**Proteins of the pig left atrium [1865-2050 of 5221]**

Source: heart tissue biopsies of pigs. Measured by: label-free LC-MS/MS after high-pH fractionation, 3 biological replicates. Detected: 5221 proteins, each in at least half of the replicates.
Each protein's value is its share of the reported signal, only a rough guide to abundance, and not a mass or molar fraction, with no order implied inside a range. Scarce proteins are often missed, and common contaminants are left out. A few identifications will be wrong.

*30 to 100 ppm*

| Gene | Accession | Name |
| --- | --- | --- |
| ABCB7 | ENSSSCP00000013220 | ATP-binding cassette, sub-family B (MDR/TAP), member 7 |
| ACACB | ENSSSCP00000010604 | acetyl-CoA carboxylase beta |
| ACAD8 | ENSSSCP00000016183 |  |
| ACE | ENSSSCP00000030627 | Sus scrofa angiotensin I converting enzyme (peptidyl-dipeptidase A) 1 (ACE), transcript variant 2, mRNA. |
| ACIN1 | ENSSSCP00000002224 | apoptotic chromatin condensation inducer 1 |
| ACP6 | ENSSSCP00000007141 | acid phosphatase 6, lysophosphatidic |
| AGK | ENSSSCP00000017474 | acylglycerol kinase |
| AGPAT5 | ENSSSCP00000016696 | Sus scrofa 1-acylglycerol-3-phosphate O-acyltransferase 5 (lysophosphatidic acid acyltransferase, epsilon) (AGPAT5), mRNA. |
| AKAP9 | ENSSSCP00000016237 | A kinase (PRKA) anchor protein 9 |
| AMT | ENSSSCP00000023970 | aminomethyltransferase |
| ARFGAP2 | ENSSSCP00000014073 | Sus scrofa ADP-ribosylation factor GTPase activating protein 2 (ARFGAP2), mRNA. |
| ARMC1 | ENSSSCP00000006631 | armadillo repeat containing 1 |
| ARMT1 | ENSSSCP00000004417 | chromosome 6 open reading frame 211 |
| ARPP-19 | ENSSSCP00000004976 | Sus scrofa cAMP-regulated phosphoprotein (ARPP-19), mRNA. |
| ATG3 | ENSSSCP00000012711 | autophagy related 3 |
| ATP6V0A1 | ENSSSCP00000018436 | Uncharacterized protein |
| ATP6V1E1 | ENSSSCP00000000815 | Uncharacterized protein |
| ATXN2 | ENSSSCP00000010498 | Uncharacterized protein |
| BAG6 | ENSSSCP00000001500 | Sus scrofa BCL2-associated athanogene 6 (BAG6), mRNA. |
| BLVRA | ENSSSCP00000017746 | biliverdin reductase A |
| C8A | ENSSSCP00000004152 | complement component 8, alpha polypeptide |
| C9 | ENSSSCP00000017860 | complement component 9 |
| CAV2 | Q2QLE2 | Caveolin-2 |
| CCDC51 | ENSSSCP00000012103 | coiled-coil domain containing 51 |
| CCDC93 | ENSSSCP00000016654 | coiled-coil domain containing 93 |
| CD34 | ENSSSCP00000028413 | CD34 molecule |
| CD93 | ENSSSCP00000007579 | CD93 molecule |
| CDC42BPB | ENSSSCP00000002731 | CDC42 binding protein kinase beta (DMPK-like) |
| CDNF | ENSSSCP00000011789 | cerebral dopamine neurotrophic factor |
| CLCC1 | ENSSSCP00000007296 | Uncharacterized protein |
| COL3A1 | ENSSSCP00000016989 | collagen, type III, alpha 1 |
| COX7A2L | ENSSSCP00000009034 | cytochrome c oxidase subunit VIIa polypeptide 2 like |
| CPOX | ENSSSCP00000012762 | coproporphyrinogen oxidase |
| CSNK2B | ENSSSCP00000030176 | Sus scrofa casein kinase 2, beta polypeptide (CSNK2B), mRNA. |
| CTSZ | ENSSSCP00000008030 | Sus scrofa cathepsin Z (CTSZ), mRNA. |
| DAZAP1 | ENSSSCP00000021287 | DAZ associated protein 1 |
| DDX46 | ENSSSCP00000026552 | DEAD (Asp-Glu-Ala-Asp) box polypeptide 46 |
| DHODH | ENSSSCP00000002964 | Uncharacterized protein |
| EEF1E1 | ENSSSCP00000001101 | Sus scrofa eukaryotic translation elongation factor 1 epsilon 1 (EEF1E1), mRNA. |
| EIF1AY | ENSSSCP00000021120 |  |
| EIF2A | ENSSSCP00000012482 | eukaryotic translation initiation factor 2A, 65kDa |
| EML4 | ENSSSCP00000009035 | echinoderm microtubule associated protein like 4 |
| ENSA | ENSSSCP00000007095 | endosulfine alpha |
| ENSSSCG00000003208 | ENSSSCP00000003480 | Uncharacterized protein |
| ENSSSCG00000005048 | ENSSSCP00000005427 | Uncharacterized protein |
| ENSSSCG00000005135 | ENSSSCP00000005522 | Uncharacterized protein |
| ENSSSCG00000005339 | ENSSSCP00000005732 | Uncharacterized protein |
| ENSSSCG00000005977 | ENSSSCP00000006385 | transmembrane protein 65 |
| ENSSSCG00000007178 | ENSSSCP00000007641 |  |
| ENSSSCG00000007749 | ENSSSCP00000008277 | Uncharacterized protein |
| ENSSSCG00000008580 | ENSSSCP00000009149 | peptidyl-tRNA hydrolase domain containing 1 |
| ENSSSCG00000009176 | ENSSSCP00000009786 | late endosomal/lysosomal adaptor, MAPK and MTOR activator 3 |
| ENSSSCG00000010150 | ENSSSCP00000010826 | Uncharacterized protein |
| ENSSSCG00000011466 | ENSSSCP00000012218 | Sus scrofa ADP-ribosylation factor 4 (ARF4), mRNA. |
| ENSSSCG00000012796 | ENSSSCP00000028935 | methyl CpG binding protein 2 |
| ENSSSCG00000012806 | ENSSSCP00000013615 | trimethyllysine hydroxylase, epsilon |
| ENSSSCG00000013720 | ENSSSCP00000014590 | Lysosomal alpha-mannosidase |
| ENSSSCG00000015530 | ENSSSCP00000016465 | torsin A interacting protein 1 |
| ENSSSCG00000016330 | ENSSSCP00000017302 | Uncharacterized protein |
| ENSSSCG00000017796 | ENSSSCP00000018854 | Uncharacterized protein |
| ENSSSCG00000020690 | ENSSSCP00000026381 | Uncharacterized protein |
| ENSSSCG00000021357 | ENSSSCP00000025125 | Uncharacterized protein |
| ENSSSCG00000021913 | ENSSSCP00000020397 | Uncharacterized protein |
| ENSSSCG00000023044 | ENSSSCP00000021889 | Uncharacterized protein |
| ENSSSCG00000023197 | ENSSSCP00000021349 |  |
| ENSSSCG00000023363 | ENSSSCP00000024207 | Uncharacterized protein |
| ENSSSCG00000024292 | ENSSSCP00000021154 | Uncharacterized protein |
| ENSSSCG00000025146 | ENSSSCP00000024906 | heparan sulfate proteoglycan 2 |
| ENSSSCG00000025233 | ENSSSCP00000019308 | Uncharacterized protein |
| ENSSSCG00000026263 | ENSSSCP00000022341 | Uncharacterized protein |
| ENSSSCG00000028580 | ENSSSCP00000020436 | small integral membrane protein 12 |
| ENSSSCG00000029317 | ENSSSCP00000020307 | Uncharacterized protein |
| ENSSSCG00000029795 | ENSSSCP00000020609 | Uncharacterized protein |
| EPS15 | ENSSSCP00000004185 | epidermal growth factor receptor pathway substrate 15 |
| EWSR1 | ENSSSCP00000010645 | EWS RNA-binding protein 1 |
| EXOC2 | ENSSSCP00000001053 | exocyst complex component 2 |
| F13A1 | ENSSSCP00000030183 | Uncharacterized protein |
| F9 | ENSSSCP00000013514 | coagulation factor IX |
| FAM114A2 | ENSSSCP00000019806 | family with sequence similarity 114, member A2 |
| FAM98A | ENSSSCP00000009072 | family with sequence similarity 98, member A |
| FBL | ENSSSCP00000019383 | fibrillarin |
| FKBP5 | ENSSSCP00000001683 | Uncharacterized protein |
| FOLH1B | ENSSSCP00000027466 | folate hydrolase (prostate-specific membrane antigen) 1 |
| GOLGA3 | ENSSSCP00000010394 | Uncharacterized protein |
| GORASP2 | ENSSSCP00000016896 | golgi reassembly stacking protein 2, 55kDa |
| GRSF1 | ENSSSCP00000009540 | G-rich RNA sequence binding factor 1 |
| GSTA4 | ENSSSCP00000002836 | glutathione S-transferase alpha 4 |
| HECTD1 | ENSSSCP00000002152 | HECT domain containing E3 ubiquitin protein ligase 1 |
| HMGA1 | ENSSSCP00000001656 | Sus scrofa high mobility group AT-hook 1 (HMGA1), transcript variant 1, mRNA. |
| HNRNPH3 | ENSSSCP00000022892 |  |
| IARS | ENSSSCP00000008617 | Uncharacterized protein |
| IGF2R | ENSSSCP00000004370 | Sus scrofa insulin-like growth factor 2 receptor (IGF2R), mRNA. |
| INPP1 | ENSSSCP00000017004 | inositol polyphosphate-1-phosphatase |
| ITGA6 | ENSSSCP00000016907 | integrin, alpha 6 |
| ITGA8 | ENSSSCP00000011782 | integrin, alpha 8 |
| ITGAV | ENSSSCP00000016982 | Sus scrofa integrin, alpha V (vitronectin receptor, alpha polypeptide, antigen CD51) (ITGAV), mRNA. |
| JPT2 | ENSSSCP00000008563 | Sus scrofa hematological and neurological expressed 1-like (HN1L), mRNA. |
| KANK3 | ENSSSCP00000014451 | KN motif and ankyrin repeat domains 3 |
| KDELC2 | ENSSSCP00000015933 | KDEL (Lys-Asp-Glu-Leu) containing 2 |
| KIF2A | ENSSSCP00000023705 | kinesin heavy chain member 2A |
| LARP1 | ENSSSCP00000018085 | Uncharacterized protein |
| LARS2 | ENSSSCP00000012060 | Uncharacterized protein |
| LCLAT1 | ENSSSCP00000022873 | Sus scrofa lysocardiolipin acyltransferase 1 (LCLAT1), mRNA. |
| LIMS2 | ENSSSCP00000016811 | LIM and senescent cell antigen-like domains 2 |
| LRRC40 | ENSSSCP00000004102 | leucine rich repeat containing 40 |
| LRRFIP2 | ENSSSCP00000025615 | leucine rich repeat (in FLII) interacting protein 2 |
| LSM2 | ENSSSCP00000023106 | Sus scrofa LSM2 homolog, U6 small nuclear RNA associated (S. cerevisiae) (LSM2), mRNA. |
| LTBP2 | ENSSSCP00000002566 | latent transforming growth factor beta binding protein 2 |
| LZTFL1 | ENSSSCP00000012062 | leucine zipper transcription factor-like 1 |
| MAP2K1 | ENSSSCP00000026457 | mitogen-activated protein kinase kinase 1 |
| MAPK3 | ENSSSCP00000028154 | mitogen-activated protein kinase 3 |
| MRC2 | ENSSSCP00000018334 | mannose receptor, C type 2 |
| MRPL2 | ENSSSCP00000001802 | mitochondrial ribosomal protein L2 |
| MRPS34 | ENSSSCP00000008560 | mitochondrial ribosomal protein S34 |
| MRPS6 | ENSSSCP00000022487 | mitochondrial ribosomal protein S6 |
| MRRF | ENSSSCP00000005928 | mitochondrial ribosome recycling factor |
| MTOR | ENSSSCP00000003699 | Uncharacterized protein |
| NEK9 | ENSSSCP00000002581 | NIMA-related kinase 9 |
| NMT1 | ENSSSCP00000018371 | N-myristoyltransferase 1 |
| NOMO1 | ENSSSCP00000025087 | Uncharacterized protein |
| NPEPL1 | ENSSSCP00000008018 | Sus scrofa aminopeptidase-like 1 (NPEPL1), mRNA. |
| NRBP1 | ENSSSCP00000020910 | nuclear receptor binding protein 1 |
| NSUN2 | ENSSSCP00000018121 | NOP2/Sun RNA methyltransferase family, member 2 |
| OLFML3 | ENSSSCP00000007209 | Olfactomedin-like protein 3 |
| P4HA2 | ENSSSCP00000019873 | prolyl 4-hydroxylase, alpha polypeptide II |
| PABPN1 | ENSSSCP00000002211 |  |
| PAK4 | ENSSSCP00000022719 |  |
| PALLD | ENSSSCP00000023436 | palladin, cytoskeletal associated protein |
| PALM | ENSSSCP00000014273 | paralemmin |
| PCBD1 | ENSSSCP00000010955 | pterin-4 alpha-carbinolamine dehydratase/dimerization cofactor of hepatocyte nuclear factor 1 alpha |
| PCYT1A | ENSSSCP00000012616 | phosphate cytidylyltransferase 1, choline, alpha |
| PDLIM4 | ENSSSCP00000015185 | PDZ and LIM domain 4 |
| PHGDH | A5GFY8 | D-3-phosphoglycerate dehydrogenase |
| PHLDB1 | ENSSSCP00000023724 |  |
| PMP2 | ENSSSCP00000006563 | Sus scrofa peripheral myelin protein 2 (PMP2), mRNA. |
| POFUT1 | ENSSSCP00000007712 | Sus scrofa protein O-fucosyltransferase 1 (POFUT1), mRNA. |
| POLR2B | ENSSSCP00000023238 | polymerase (RNA) II (DNA directed) polypeptide B, 140kDa |
| PPM1B | ENSSSCP00000009019 | Uncharacterized protein |
| PPP2R5D | ENSSSCP00000001793 | Sus scrofa protein phosphatase 2, regulatory subunit B, delta (PPP2R5D), mRNA. |
| PPP3CA | ENSSSCP00000009781 |  |
| PRKAB2 | ENSSSCP00000007147 | protein kinase, AMP-activated, beta 2 non-catalytic subunit |
| PRKAG2 | ENSSSCP00000017412 | protein kinase, AMP-activated, gamma 2 non-catalytic subunit |
| PRKDC | ENSSSCP00000006687 |  |
| PSIP1 | ENSSSCP00000005572 | PC4 and SFRS1 interacting protein 1 |
| PTCD3 | ENSSSCP00000028455 | pentatricopeptide repeat domain 3 |
| RASIP1 | ENSSSCP00000023832 | Ras interacting protein 1 |
| RBP4 | ENSSSCP00000011168 | Sus scrofa retinol binding protein 4, plasma (RBP4), mRNA. |
| RHEB | ENSSSCP00000017414 | Ras homolog enriched in brain |
| SAFB | ENSSSCP00000014369 | scaffold attachment factor B |
| SCLY | ENSSSCP00000017306 | selenocysteine lyase |
| SCN5A | ENSSSCP00000012005 | sodium channel, voltage-gated, type V, alpha subunit |
| SEPHS1 | ENSSSCP00000025493 |  |
| SF3A3 | ENSSSCP00000003948 | splicing factor 3a, subunit 3, 60kDa |
| SH3BGRL | ENSSSCP00000013250 | SH3 domain binding glutamate-rich protein like |
| SIRT2 | ENSSSCP00000020261 | sirtuin 2 |
| SLC16A1 | ENSSSCP00000007220 | Sus scrofa solute carrier family 16, member 1 (monocarboxylic acid transporter 1) (SLC16A1), mRNA. |
| SLC27A1 | ENSSSCP00000014759 | solute carrier family 27 (fatty acid transporter), member 1 |
| SLC30A9 | ENSSSCP00000009379 | Sus scrofa solute carrier family 30 (zinc transporter), member 9 (SLC30A9), mRNA. |
| SMTN | ENSSSCP00000010688 | smoothelin |
| SNRNP200 | ENSSSCP00000008677 | Uncharacterized protein |
| SNRPA1 | ENSSSCP00000006200 | small nuclear ribonucleoprotein polypeptide A |
| SPAG7 | ENSSSCP00000018965 | sperm associated antigen 7 |
| SPCS3 | ENSSSCP00000016709 | signal peptidase complex subunit 3 homolog (S. cerevisiae) |
| SRP54 | ENSSSCP00000002136 | signal recognition particle 54kDa |
| SRSF6 | ENSSSCP00000007842 | Sus scrofa serine/arginine-rich splicing factor 6 (SRSF6), mRNA. |
| STRIP2 | ENSSSCP00000017551 | striatin interacting protein 2 |
| STX12 | ENSSSCP00000023636 | syntaxin 12 |
| STXBP3 | ENSSSCP00000007298 | syntaxin binding protein 3 |
| TAPBP | ENSSSCP00000001636 | TAP binding protein (tapasin) |
| TAX1BP3 | ENSSSCP00000018925 |  |
| TCAP | ENSSSCP00000018548 | Sus scrofa titin-cap (telethonin) (TCAP), mRNA. |
| TCERG1 | ENSSSCP00000015339 | transcription elongation regulator 1 |
| TMEM109 | ENSSSCP00000013944 | transmembrane protein 109 |
| TMEM126A | ENSSSCP00000024265 | transmembrane protein 126A |
| TN-X | ENSSSCP00000021657 | Sus scrofa tenascin-X (TN-X), mRNA. |
| TNPO1 | ENSSSCP00000025214 | transportin 1 |
| TOMM20 | ENSSSCP00000010834 | translocase of outer mitochondrial membrane 20 homolog (yeast) |
| TUBB3 | ENSSSCP00000002850 | tubulin, beta 3 class III |
| UBE2O | ENSSSCP00000019572 | ubiquitin-conjugating enzyme E2O |
| UBXN1 | ENSSSCP00000027734 | UBX domain protein 1 |
| UBXN4 | ENSSSCP00000016632 | UBX domain protein 4 |
| UCHL1 | Q6SEG5 | Ubiquitin carboxyl-terminal hydrolase isozyme L1 |
| USP28 | ENSSSCP00000015977 | ubiquitin specific peptidase 28 |
| VPS45 | ENSSSCP00000007103 | vacuolar protein sorting 45 homolog (S. cerevisiae) |
| YKT6 | ENSSSCP00000017740 | YKT6 v-SNARE homolog (S. cerevisiae) |
| YTHDF2 | ENSSSCP00000019298 | YTH domain family, member 2 |